**Monooxygenase subunit, putative (PP_3644) in Pseudomonas putida**

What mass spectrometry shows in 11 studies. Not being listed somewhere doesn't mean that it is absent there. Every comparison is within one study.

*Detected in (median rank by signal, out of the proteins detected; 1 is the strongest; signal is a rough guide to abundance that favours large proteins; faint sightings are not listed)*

cultured cells: rank 1200 of 2100 (11 studies, middle half 1100 to 1500)

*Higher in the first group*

isoprenol vs no isoprenol — Pseudomonas putida KT2440 strain HGL0638 cultured in M9 glucose medium — 1.9-fold (n=3)
48 h vs 8 h in deepwell plates — Pseudomonas putida KT2440 engineered strain 2595 — 2.3-fold (n=3)